## Ttr, Transthyretin in Mus musculus

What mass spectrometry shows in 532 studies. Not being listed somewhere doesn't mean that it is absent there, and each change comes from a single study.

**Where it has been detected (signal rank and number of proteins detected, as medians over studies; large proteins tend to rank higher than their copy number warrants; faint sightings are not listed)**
- cerebrospinal fluid — #3 of 900 (8 studies, middle half 2 to 7)
- ascites — #9 of 1500 (2 studies)
- subcutaneous white adipose tissue — #26 of 6100 (3 studies, 21 to 74)
- peritoneal mast cells — #56 of 4700 (1 study)
- pancreatic ductal adenocarcinoma xenograft (Homo sapiens with Mus musculus) — #45 of 2800 (1 study)
- blood plasma — #18 of 440 (19 studies, middle half 16 to 46)
- gonadal adipose tissue — #72 of 6400 (1 study)
- brain interstitial fluid — #21 of 510 (1 study)
- efferent mesenteric lymph — #18 of 350 (1 study)
- afferent mesenteric lymph — #19 of 330 (1 study)
- cecal contents (microbial community with Mus musculus) — #45 of 1800 (1 study)
- peritoneal fluid — #14 of 160 (1 study)
- tendon — #74 of 3600 (1 study)
- bronchoalveolar lavage fluid — #22 of 320 (5 studies, 14 to 110)
- epididymal white adipose tissue — #97 of 4800 (5 studies, 31 to 220)
- saliva — #86 of 2700 (1 study)
- sciatic nerve — #140 of 5500 (6 studies, 99 to 1000)
- femur — #120 of 3700 (2 studies, 17 to 220)
- blood serum — #39 of 350 (7 studies, 10 to 150)
- microglia — #170 of 6200 (3 studies, 110 to 4300)
- brain endothelial cells — #140 of 4300 (5 studies, 97 to 1300)
- cochlea — #78 of 1300 (1 study)
- synovial fluid — #100 of 2000 (1 study)
- back skin — #160 of 3600 (1 study)
- adipose tissue — #220 of 6500 (1 study)
- urine — #68 of 600 (6 studies, 48 to 410)
- paw skin — #250 of 6900 (2 studies, 240 to 250)
- pelvis — #240 of 6100 (1 study)
- skin — #160 of 2600 (4 studies, 110 to 230)
- ovary — #270 of 6900 (2 studies, 210 to 340)
- aorta — #180 of 2800 (6 studies, 43 to 680)
- bone marrow — #300 of 6200 (3 studies, 270 to 390)
- rectus femoris muscle — #200 of 2700 (1 study)
- amniotic fluid — #90 of 530 (1 study)
- pancreatic islets — #300 of 5500 (7 studies, 47 to 4000)
- forearm bone — #340 of 6400 (1 study)
- prostate — #250 of 3100 (2 studies, 150 to 360)
- splenic red pulp macrophages — #370 of 6400 (1 study)
- intestine — #360 of 6000 (4 studies, 170 to 700)
- forepaw — #280 of 3500 (1 study)
- neuroblastoma tumor — #440 of 8200 (2 studies, 150 to 730)
- left ventricle — #330 of 4600 (7 studies, 63 to 990)
- muscle-tendon junction — #290 of 3400 (1 study)
- skeletal muscle — #290 of 3200 (17 studies, middle half 180 to 480)
- stomach — #470 of 7700 (3 studies, 320 to 780)
- feces (microbial community with Mus musculus) — #120 of 530 (2 studies, 68 to 180)
- gastrocnemius muscle — #280 of 2700 (7 studies, 210 to 3400)
- thymus — #480 of 7900 (2 studies, 280 to 680)
- extensor digitorum longus muscle — #320 of 3400 (2 studies, 260 to 380)
- dorsal root ganglion — #520 of 8800 (2 studies, 500 to 550)
- soleus muscle — #290 of 2700 (7 studies, 110 to 670)
- heart — #340 of 3600 (33 studies, middle half 250 to 600)
- flexor digitorum brevis muscle — #230 of 1700 (1 study)
- right ventricle — #410 of 4800 (4 studies, 310 to 590)
- calvaria — #400 of 4600 (1 study)
- blood basophils — #360 of 3700 (1 study)
- heart infarct border zone — #320 of 2900 (1 study)
- spleen — #490 of 6600 (11 studies, middle half 350 to 990)
- oral lavage — #87 of 200 (1 study)
- lung — #440 of 5000 (22 studies, middle half 170 to 1300)
- testis — #460 of 4800 (10 studies, middle half 360 to 1200)
- peripheral nerve — #360 of 2900 (1 study)
- gonadal white adipocytes — #630 of 7600 (1 study)
- brown adipose tissue — #440 of 3800 (12 studies, middle half 280 to 690)
- gonadal white adipose tissue — #230 of 1000 (1 study)
- pancreatic epithelial cells — #540 of 5400 (1 study)
- small mesenteric artery — #250 of 1100 (1 study)
- back skin dermis — #330 of 1900 (1 study)
- liver — #510 of 4500 (91 studies, middle half 300 to 810)
- pancreatic beta cells — #400 of 2700 (2 studies)
- neocortex — #560 of 5100 (1 study)
- heart left ventricle — #400 of 2500 (8 studies, middle half 270 to 760)
- pancreas — #560 of 4800 (4 studies, 410 to 630)
- cecum — #550 of 4200 (1 study)
- middle cerebral artery — #290 of 1100 (1 study)
- ear dermis — #400 of 2000 (1 study)
- blood plasma (Mus musculus with Candida albicans) — #210 of 450 (1 study)
- kidney — #700 of 4800 (26 studies, middle half 440 to 1000)
- spinal cord — #580 of 3300 (3 studies, 440 to 1100)
- hepatocytes — #750 of 5300 (4 studies, 150 to 1300)
- hippocampal graft (Homo sapiens with Mus musculus) — #910 of 7600 (1 study)
- kidney tubules — #830 of 6100 (2 studies, 820 to 830)
- tibialis anterior muscle — #470 of 1900 (4 studies, 330 to 740)
- embryo — #820 of 5700 (1 study)
- forebrain — #750 of 4700 (2 studies, 610 to 890)
- muscle — #680 of 3500 (2 studies, 500 to 850)
- cornea — #350 of 880 (1 study)
- mammary xenograft tumor (Homo sapiens with Mus musculus) — #1100 of 8100 (1 study)
- quadriceps muscle — #660 of 3100 (3 studies, 580 to 3000)
- right atrium — #880 of 5500 (2 studies, 430 to 1300)
- head — #930 of 5800 (1 study)
- jejunum — #900 of 5400 (3 studies, 240 to 1100)
- sublingual gland — #780 of 3900 (1 study)
- embryo head — #1100 of 7400 (1 study)
- lung tumor — #920 of 5000 (2 studies, 400 to 1400)
- feces — #310 of 560 (2 studies, 32 to 590)
- triceps brachii muscle — #590 of 2000 (1 study)
- left atrium — #980 of 5300 (2 studies, 420 to 1500)
- visceral adipose tissue — #1100 of 6300 (2 studies, 170 to 2000)
- cornea (Mus musculus with Homo sapiens) — #400 of 830 (1 study)
- olfactory bulb — #730 of 2800 (1 study)
- colon — #870 of 3700 (8 studies, middle half 760 to 950)
- AML cells — #1100 of 5600 (1 study)
- small intestine — #1000 of 5200 (3 studies, 290 to 2600)
- kidney glomerulus — #1400 of 8800 (1 study)
- lineage-negative bone marrow cells — #970 of 4000 (1 study)
- subcutaneous adipose tissue — #1200 of 6200 (2 studies, 240 to 2200)
- peritoneal macrophages — #1300 of 6800 (1 study)
- aortic arch — #720 of 1900 (2 studies, 720 to 730)
- thoracic aorta — #1200 of 4400 (2 studies, 280 to 2000)
- cerebral cortex — #1400 of 6500 (10 studies, middle half 1200 to 1700)
- cecal submucosal edema — #820 of 2100 (1 study)
- natural killer cells — #1200 of 4600 (1 study)
- diaphragm — #1400 of 6100 (1 study)
- ileum (Mus musculus with Schistosoma mansoni) — #600 of 1100 (1 study)
- submandibular gland — #1100 of 3900 (1 study)
- retina — #1200 of 4500 (10 studies, middle half 1100 to 1400)
- liver-recruited macrophages — #1300 of 4600 (1 study)
- peritoneal exudate cells — #1300 of 4700 (1 study)
- neural retina — #1500 of 6200 (2 studies, 720 to 2300)
- large intestine — #1700 of 7300 (1 study)
- colonic mucus — #760 of 1500 (1 study)
- lung neutrophils — #1200 of 4000 (2 studies, 440 to 2100)
- cerebellum — #1200 of 3500 (10 studies, middle half 700 to 1800)
- hypothalamus — #1600 of 6000 (7 studies, 530 to 2600)
- primary hepatocytes — #1500 of 4900 (2 studies, 240 to 2700)
- abscess interface (Mus musculus with Staphylococcus aureus) — #1000 of 2200 (1 study)
- leukemia stem cells — #1700 of 6100 (2 studies, 880 to 2500)
- posterior presomitic mesoderm — #1900 of 7400 (1 study)
- bone marrow neutrophils — #1400 of 4100 (2 studies, 1300 to 1600)
- ileum — #1400 of 3600 (2 studies, 440 to 2300)
- proximal colon — #1800 of 5900 (1 study)
- hippocampus — #1600 of 4800 (27 studies, middle half 980 to 2100)
- brainstem — #1800 of 5000 (2 studies, 1100 to 2400)
- sperm — #1500 of 3800 (2 studies, 1300 to 1800)
- frontal cortex — #1700 of 4200 (1 study)
- somites — #2300 of 7500 (1 study)
- brain — #2000 of 5800 (35 studies, middle half 1100 to 2800)
- cortical thymic epithelial cells — #1400 of 2900 (1 study)
- kidney cortex — #1100 of 1700 (2 studies, 1000 to 1200)
- anterior presomitic mesoderm — #2300 of 7500 (1 study)
- cortex — #1800 of 4200 (3 studies, 1300 to 1900)
- spleen T cells — #1600 of 3300 (1 study)
- liver sinusoidal endothelial cells — #2200 of 6500 (1 study)
- kidney (Mus musculus with Mouse kidney parvovirus) — #1300 of 2100 (1 study)
- naive CD8+ T cells — #1800 of 4300 (1 study)
- distal colon — #2300 of 6000 (1 study)
- glomerulus — #1900 of 4100 (4 studies, 160 to 2900)
- kidney abscess (Mus musculus with Staphylococcus aureus) — #1400 of 2100 (1 study)
- aortic root — #1500 of 2400 (1 study)
- CD4+ T cells — #2700 of 7500 (2 studies, 2600 to 2900)
- liver endothelial cells — #2100 of 4100 (1 study)
- prefrontal cortex — #2500 of 5600 (4 studies, 1600 to 3400)
- bone marrow inflammatory monocytes — #2800 of 6700 (1 study)
- bloodstream-form parasites (Trypanosoma brucei brucei with Mus musculus) — #2500 of 5300 (1 study)
- cardiac outflow tract — #2800 of 6200 (1 study)
- circle of Willis — #2200 of 4000 (1 study)
- colon (Mus musculus with Citrobacter rodentium) — #2500 of 4700 (1 study)
- cardiomyocytes — #3000 of 5800 (2 studies, 1900 to 4100)
- bone marrow monocytes — #2700 of 4100 (1 study)
- astrocytes — #3500 of 6200 (1 study)
- blood myeloid cells — #3400 of 6000 (1 study)
- thalamus — #4200 of 8800 (1 study)
- colon epithelial cells — #3900 of 6800 (1 study)
- glomeruli — #4800 of 9700 (1 study)
- striatum — #3500 of 5100 (5 studies, 1800 to 3800)
- midbrain — #3500 of 5100 (1 study)
- intestinal epithelial cells — #4300 of 7300 (1 study)

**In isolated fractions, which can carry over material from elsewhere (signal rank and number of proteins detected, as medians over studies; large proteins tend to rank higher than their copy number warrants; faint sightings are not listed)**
- blood serum, HDL — #5 of 610 (1 study)
- blood serum, depleted of abundant proteins — #7 of 740 (5 studies, 3 to 63)
- cerebrospinal fluid, depleted of abundant proteins — #11 of 220 (1 study)
- blood serum, VLDL — #24 of 960 (1 study)
- feces, extracellular proteins (Mus musculus with microbial community) — #22 of 370 (1 study)
- blood serum, glycoprotein enrichment — #31 of 600 (1 study)
- bronchoalveolar lavage fluid, extracellular vesicles — #28 of 330 (1 study)
- blood plasma, depleted of abundant proteins — #20 of 87 (1 study)
- blood plasma, extracellular vesicles — #130 of 1200 (2 studies, 92 to 170)
- lung, soluble fraction — #170 of 1900 (1 study)
- blood plasma, VLDL — #72 of 240 (1 study)
- lung, insoluble fraction — #210 of 2000 (1 study)
- liver, cytoplasm — #500 of 6600 (1 study)
- pancreas, soluble fraction — #400 of 4000 (1 study)
- tail tendon, soluble fraction — #350 of 2600 (1 study)
- brain microvessels, microvascular fragments — #750 of 9100 (1 study)
- bone marrow neutrophils, neutrophil extracellular traps — #540 of 4600 (1 study)
- hippocampus, soluble fraction — #310 of 1500 (1 study)
- dental epithelium, nucleus — #400 of 2000 (1 study)
- sciatic nerve, myelin — #300 of 1000 (1 study)
- heart, mitochondria — #400 of 1700 (3 studies, 320 to 790)
- liver, mitochondria — #470 of 2300 (4 studies, 330 to 480)
- skeletal muscle, soluble fraction — #660 of 3100 (1 study)
- liver, membranes — #770 of 3500 (1 study)
- heart, membranes — #840 of 3800 (2 studies, 760 to 910)
- hippocampus, cytosol — #1200 of 7800 (1 study)
- kidney, nuclear extract — #1300 of 7200 (1 study)
- bone marrow neutrophils, neutrophil extracellular traps (Mus musculus with SFTS virus) — #1000 of 4200 (1 study)
- bone marrow, membranes — #1600 of 8500 (1 study)
- cerebral cortex, cytosol — #1600 of 8200 (1 study)
- liver, nuclear extract — #1500 of 6500 (1 study)
- hippocampus, synaptosomes — #1800 of 8100 (1 study)
- bone marrow, cytoplasm — #2000 of 7300 (1 study)

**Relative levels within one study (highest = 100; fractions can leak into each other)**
- lung 100, heart 84, spleen 71, liver 67, down to telencephalon 42
- liver 100, kidney 80, brain 38
- lung 100, spleen 49, thymus 8
- tendon 100, skeletal muscle 77, muscle-tendon junction 25
- hippocampus 100, cerebellum 62, cerebral cortex 38
- liver 100, kidney 79, brain 23
- gonadal adipose tissue 100, heart 92, subcutaneous white adipose tissue 82, skeletal muscle 59, down to large intestine 3
- sciatic nerve 100, paw skin 39, dorsal root ganglion 22, dorsal spinal cord 5

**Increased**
- aorta of C57BL/6J mice | LPS (4 h) vs saline | 2.6× (n=3)
- aorta arch of adult male Ldlr-/- mice | high-fat diet vs normal chow diet | 1.6× (n=5)
- corpus callosum of mice | lysolecithin lesion at 7 dpi vs no injection | 1.9× (n=4)
- inguinal white adipose tissue of adult male C57BL/6J mice | high-fat diet-induced obesity vs chow-fed control | 1.9× (n=5)
- kidney lysosomal fractions of mice | AEP knockout vs wild type | 48× (n=3)
- kidney of adult mice | unilateral ureteral obstruction vs sham operation | 2.1× (n=5)
- kidney of male mice | ischemia-reperfusion injury vs sham, both on control diet | 1.7× (n=3)
- isolated glomeruli of mice | anti-THSD7A IgG vs control IgG, in wild-type mice | 1.6× (n=7)
- mitochondria isolated from liver of adult C3H/HeJ mice | DEN-induced tumor vs saline-treated liver | 1.6× (n=8)
- liver of LAP-tTA/tetO-MYC mice | MYC-driven hepatocellular carcinoma (MYC on) vs normal liver (MYC off) | 5.1× (n=9)
- cytoplasmic fraction of livers from 3-month-old C57BL/6 mice | hepatocyte-specific Atg7 knockout vs control | 1.5×
- cytoplasmic fraction of livers from 3-month-old C57BL/6 mice | hepatocyte Atg7 knockout with p62 S351A vs control | 1.7×
- cytoplasmic fraction of livers from 3-month-old C57BL/6 mice | hepatocyte Atg7 knockout with p62 T352A vs control | 1.9×
- lung of adult C57BL/6J mice | bleomycin (21 days) vs PBS, in wild type | 2× (n=3)
- lung of mice | Bothrops jararaca venom (3 h) vs saline | 1.5× (n=6)
- pancreas of mice | cerulein-induced acute pancreatitis vs sham | 2.7× (n=6)
- retinas of young adult C57BL/6J mice raised in the dark until P28 then in cyclic light | rd10 retinal degeneration vs wild type | 1.5× (n=6)
- right ventricle of mice | Pkp2 conditional knockout vs control | 1.3× (n=5)
- back skin of mice | old vs young | 1.4× (n=4)
- skin of mice | skin incision vs sham | 2.5× (n=3)
- superior mesenteric artery of 14-week-old mice | smooth muscle-specific LRP1 knockout vs wild type | 3× (n=4)
- tears of adult female mice | corneal abrasion (18 h) vs basal, in Pax6+/+ mice | 3.7× (n=5)
- tears of adult female mice | corneal abrasion (18 h) vs basal, in Pax6+/- mutant mice | 33× (n=5)
- tears of adult male mice | corneal abrasion (18 h) vs basal, in Pax6+/+ mice | 7.8× (n=5)
- tears of adult male mice | corneal abrasion (18 h) vs basal, in Pax6+/- mutant mice | 38× (n=5)
- 24 h urine collections from adult LRP2(fl/fl);apoE-Cre mice | proximal tubule megalin deletion vs Cre-negative control, before cardiac arrest and CPR | 5.2× (n=2)

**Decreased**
- blood plasma of C57BL/6J wild-type mice | Candida albicans infection vs naive, in wild-type mice | 2.1× (n=6)
- blood plasma of TCRα-deficient mice | Candida albicans infection vs naive, in TCRα-deficient mice | 2.5× (n=6)
- blood plasma of 8-week-old C57BL/6J wild-type mice | yeast infection (72 h) vs naive, in wild-type mice | 2.1× (n=6)
- blood plasma of 8-week-old TCRα-knockout mice | yeast infection (72 h) vs naive, in TCRα-knockout mice | 2.5× (n=6)
- blood plasma of C57BL/6 (Black) mice | 5 days after Trypanosoma brucei brucei infection vs before infection, in control Black mice | 6× (n=4)
- blood plasma of haptoglobin-knockout mice | 5 days after Trypanosoma brucei brucei infection vs before infection, in haptoglobin-knockout mice | 4.6× (n=4)
- blood plasma of C57BL/6 (Black) mice | 12 days after Trypanosoma brucei brucei infection vs before infection, in control Black mice | 3.2× (n=3)
- blood plasma of haptoglobin-knockout mice | 12 days after Trypanosoma brucei brucei infection vs before infection, in haptoglobin-knockout mice | 2.1× (n=3)
- serum of adult male DBA/2 mice | malaria-associated ARDS at 7 days post-infection vs uninfected control | 2.8× (n=4)
- serum of adult male DBA/2 mice | malaria-associated ARDS at 9 days post-infection vs uninfected control | 3× (n=4)
- TCA/acetone-precipitated serum of adult male DBA/2 mice | malaria-associated ARDS at 7 days post-infection vs uninfected control | 2× (n=4)
- TCA/acetone-precipitated serum of adult male DBA/2 mice | malaria-associated ARDS at 9 days post-infection vs uninfected control | 2.4× (n=4)
- membrane fraction of bone marrow cells from INR leukemic mice cultured ex vivo | methyl beta-cyclodextrin (24 h) vs vehicle | 1.5× (n=3)
- brain of C57BL/6J mice | 4 weeks vs 1 week of age | 3.4× (n=9)
- brainstem of 10-day-old mice | Pex2 knockout vs control | 1.8× (n=5)
- bronchoalveolar lavage fluid of mice | LPS (48 h) vs unchallenged, wild type mice | 3.1×
- bronchoalveolar lavage fluid of mice | LPS (48 h) vs unchallenged, mannose receptor knockout mice | 2.2×
- primary CD4+ T cells from mice transduced with a Foxk1 vector vs primary CD4+ T cells from mice transduced with an empty vector | FOXK1 overexpression vs empty vector, both activated with CD3/CD28 for 24 h | 1.5× (n=4)
- primary CD4+ T cells from mice transduced with a Foxk1 vector vs primary CD4+ T cells from mice transduced with an empty vector | FOXK1 overexpression vs empty vector, both activated with CD3/CD28 for 48 h | 1.8× (n=4)
- cerebrospinal fluid of mice | A30P alpha-synuclein transgenic vs wild type, at 18 months of age | 1.8× (n=6)
- cerebrospinal fluid of mice | 18 months vs 3 months of age, A30P transgenic | 1.5× (n=6)
- cerebrospinal fluid of 3-month-old C57BL/6J mice | pexidartinib (PLX3397) microglia depletion vs untreated control | 1.5× (n=9)
- epididymal visceral white adipose tissue of mice | 8 weeks high-fat diet vs 8 weeks regular chow | 2.6× (n=5)
- epididymal visceral white adipose tissue of mice | 4 weeks high-fat diet then 4 weeks chow vs 8 weeks regular chow | 2.3× (n=5)
- forepaws of mice | RDEB vs wild type, 3-4 weeks old | 2.2× (n=3)
- heart tissue of mice | Barth syndrome model vs wild type, both given solvent | 2.6× (n=3)
- hearts of mice | Rbm20-R636Q homozygous (DCM) vs wild type, both given PBS | 1.4× (n=4)
- paraffin-embedded ileum of female C57BL/6 mice | Schistosoma mansoni infection (7 weeks) vs uninfected | 8.2× (n=3)
- kidney of C57BL/6J mice | 4 weeks vs 1 week of age | 3.1× (n=10)
- liver of C57BL/6N-background mice | Apc/Smad4 intestinal cancer cachexia vs wild-type littermates, females | 2.2× (n=2)
- liver of C57BL/6N-background mice | Apc/Smad4 intestinal cancer cachexia vs wild-type littermates, males | 2.1× (n=2)
- liver of BALB/c nude mice | SEKI melanoma xenograft cachexia vs tumour-free controls, females | 2× (n=2)
- liver of BALB/c nude mice | SEKI melanoma xenograft cachexia vs tumour-free controls, males | 1.3× (n=2)
- liver of mice | Suox knockout vs wild type | 3.4× (n=5)
- liver of mice | liver-specific Lonp1 knockout vs wild type | 1.6× (n=3)
- liver of adult male CD2F1 mice | C26 tumour-bearing cachexia vs PBS control, both vehicle-treated | 3.3× (n=4)
- lung of adult C57BL/6J mice | Adh5 knockout vs wild type, both bleomycin-treated | 1.6× (n=3)
- primary hepatocytes isolated from liver of adult male C57BL/6NTac mice and 2D-cultured vs liver of adult male C57BL/6NTac mice | 24 h 2D culture of primary hepatocytes vs whole liver | 2× (n=8)
- back skin of adult mice | zileuton vs vehicle gel, both with imiquimod | 2.4× (n=6)

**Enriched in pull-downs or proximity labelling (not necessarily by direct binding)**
- lysosome immunoprecipitates from liver of adult mice | LysoTag (L+) lysosome IP vs control (L-) IP | 71× (n=3)

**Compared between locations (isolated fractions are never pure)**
- Mus musculus | isolated brain endothelial cells vs full brain tissue | 16× higher (n=4)
- Mus musculus | dorsal spinal cord vs dorsal root ganglia | 4.1× lower (n=6)
- Mus musculus | heart vs skeletal muscle | 1.9× higher (n=4)
- Mus musculus | kidney vs brain | 2.1× higher (n=2)
- Mus musculus | kidney vs brain | 3.3× higher (n=2)
- heart tissue of mice | left atrium vs left ventricle | 1.9× lower (n=3)
- Mus musculus | liver vs brain | 2.6× higher (n=2)
- Mus musculus | liver vs brain | 4.3× higher (n=2)
- Mus musculus | sorted mast cells vs total peritoneal exudate cells | 39× higher (n=6)
- Mus musculus | epithelial cell-enriched fraction vs whole jejunum tissue | 2.9× lower (n=9)
- soleus muscle of mice, dissected into parts | tendon vs muscle-tendon junction | 3.4× higher (n=4)
- Mus musculus | thymus vs spleen | 7.1× lower (n=3)